## 1-aminocyclopropane-1-carboxylate synthase-like protein 1 (Accs) in Mus musculus

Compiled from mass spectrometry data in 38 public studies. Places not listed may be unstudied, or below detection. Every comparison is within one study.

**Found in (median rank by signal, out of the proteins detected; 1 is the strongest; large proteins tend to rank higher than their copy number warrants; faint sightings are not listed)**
- IMG microglial cells | no. 2000 of 8100 (1 study)
- tendon | no. 1400 of 2300 (1 study)
- microglia | no. 2900 of 7000 (5 studies, 2100 to 4400)
- naive CD4+ T cells | no. 2500 of 4500 (1 study)
- nucleus pulposus | no. 2700 of 4300 (1 study)
- gonadal adipose tissue | no. 3300 of 6400 (1 study)
- thoracic aorta | no. 3900 of 7900 (1 study)
- liver | no. 4100 of 6800 (8 studies, middle half 3800 to 4900)
- forebrain | no. 4400 of 7600 (1 study)
- epididymal white adipose tissue | no. 3900 of 5900 (2 studies, 2900 to 5000)
- spinal cord macrophages | no. 4700 of 8400 (1 study)
- glomeruli | no. 5200 of 9700 (1 study)
- femur | no. 4100 of 6200 (1 study)
- podocytes | no. 4600 of 7400 (1 study)
- cultured microglia | no. 4500 of 7000 (1 study)
- colon | no. 5200 of 9400 (2 studies, 5100 to 5300)
- kidney | no. 5600 of 11000 (1 study)
- adipose tissue | no. 4400 of 6500 (1 study)
- retina | no. 4800 of 7300 (1 study)
- spleen | no. 5500 of 8200 (2 studies, 5300 to 5700)
- embryonic fibroblasts | no. 5800 of 9000 (1 study)
- brain | no. 6500 of 11000 (1 study)
- kidney glomerulus | no. 6100 of 8800 (1 study)

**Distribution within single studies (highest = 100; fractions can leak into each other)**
- microglia 100, cultured microglia 33, BV-2 cells 1

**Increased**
- medium from Atg7 knockout adipocytes vs medium from wild type adipocytes, both on high-fat diet [medium conditioned for 24 h by gonadal white adipose tissue adipocytes from high-fat-diet-fed mice]: 1.5-fold (n=4)
- hepatocyte-specific Atg7 knockout vs control [cytoplasmic fraction of livers from 3-month-old C57BL/6 mice]: 4-fold
- C26 tumour-bearing cachexia vs PBS control, both vehicle-treated [liver of adult male CD2F1 mice]: 1.7-fold (n=4)

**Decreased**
- activated vs naive [primary B cells from mouse lymph nodes]: quantified only in Naive (n=3)
- LPS and IL-4 (24 h) vs naive [CD19+ B cells sorted from lymph nodes of adult C57BL/6 mice]: 5.8-fold (n=3)
- anti-CD40 + IL-4 (40 h) vs naive [B cells purified from lymph nodes of adult C57BL/6 mice]: quantified only in naive (n=3)
- anti-IgM (40 h) vs naive [B cells purified from lymph nodes of adult C57BL/6 mice]: quantified only in naive (n=3)
- anti-IgM + anti-CD40 (40 h) vs naive [B cells purified from lymph nodes of adult C57BL/6 mice]: quantified only in naive (n=3)
- anti-IgM + anti-CD40 + IL-4 (40 h) vs naive [B cells purified from lymph nodes of adult C57BL/6 mice]: quantified only in naive (n=3)
- FOXK1 overexpression vs empty vector, non-stimulated [primary CD4+ T cells from mice transduced with a Foxk1 vector vs primary CD4+ T cells from mice transduced with an empty vector]: 2-fold (n=4)
- FOXK1 overexpression vs empty vector, both activated with CD3/CD28 for 24 h [primary CD4+ T cells from mice transduced with a Foxk1 vector vs primary CD4+ T cells from mice transduced with an empty vector]: 1.5-fold (n=4)
- CD3/CD28 activation for 24 h vs non-stimulated, empty vector [primary CD4+ T cells from mice transduced with an empty vector]: 1.6-fold (n=4)
- CD3/CD28 activation for 48 h vs non-stimulated, empty vector [primary CD4+ T cells from mice transduced with an empty vector]: 3.6-fold (n=4)
- CD3/CD28 stimulation for 48 h vs not stimulated, Foxk1 knockout [CD8+ T cells from wild-type mice]: 1.8-fold (n=4)
- IL-1β and IL-23 (psoriatic) vs IL-7 alone (homeostatic) [in vitro-expanded IL-17-producing γδ T cells from mouse lymph nodes]: 1.5-fold (n=12)

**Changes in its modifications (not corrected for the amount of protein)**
- S490 phosphorylation (A2AIG8): 32 °C vs 37 °C, both in 350 mOsm/l medium [quiescent primary lung fibroblasts from mice, grown to confluence in culture]: 1.6-fold higher (n=2)